Plasma metabolites in female global growth hormone receptor knockout mice versus wild type (positive mode)

Female mice lacking the growth hormone receptor throughout the body were compared with wild-type controls of the same line. Plasma was collected from young adults after a 4-hour fast. Without growth hormone signalling, these mice have very low circulating IGF-1, are small and live longer than normal.

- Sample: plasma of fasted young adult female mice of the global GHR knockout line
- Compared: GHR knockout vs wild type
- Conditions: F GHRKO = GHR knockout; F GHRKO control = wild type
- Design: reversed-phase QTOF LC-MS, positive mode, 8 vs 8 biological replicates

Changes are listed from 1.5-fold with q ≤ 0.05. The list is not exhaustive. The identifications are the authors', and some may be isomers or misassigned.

Of 59 compounds compared, 2 were higher and 1 lower in “F GHRKO” than in “F GHRKO control”.

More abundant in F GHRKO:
Methyl indole-3-acetate: 2-fold, 8/8 agree; Azelaic acid: 1.6-fold, 8/8 agree.

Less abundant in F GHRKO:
Lysine: 1.7-fold, 8/8 agree.

The indole derivative methyl indole-3-acetate and the dicarboxylic acid azelaic acid are higher in knockouts, and lysine is lower.